== PF3D7_1226800 ubiquitinyl hydrolase 1, Plasmodium falciparum ==

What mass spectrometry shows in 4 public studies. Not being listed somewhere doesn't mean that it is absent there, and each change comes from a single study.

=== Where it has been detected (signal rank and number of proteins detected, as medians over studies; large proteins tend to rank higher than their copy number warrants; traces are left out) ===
- stage V gametocytes  no. 880 of 2300 (1 study)
- cultured cells  no. 2200 of 3800 (2 studies, 1900 to 2400)
- asexual blood stage (Plasmodium falciparum with Homo sapiens)  no. 2800 of 5900 (1 study)

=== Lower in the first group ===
- Plasmodium falciparum IGP2 gametocytes in cultured human red blood cells; DPL deletion vs wild type, day 12: 2-fold (n=4)